**TXLNB, taxilin beta, Equus caballus**

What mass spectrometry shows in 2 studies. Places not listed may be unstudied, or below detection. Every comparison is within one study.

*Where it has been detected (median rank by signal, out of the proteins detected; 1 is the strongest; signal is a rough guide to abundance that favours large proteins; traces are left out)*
- left ventricle: no. 2000 of 4500 (1 study)
- right ventricle: no. 2100 of 4600 (1 study)
- left atrium: no. 1900 of 3500 (2 studies, 1600 to 2200)
- right atrium: no. 2400 of 4800 (1 study)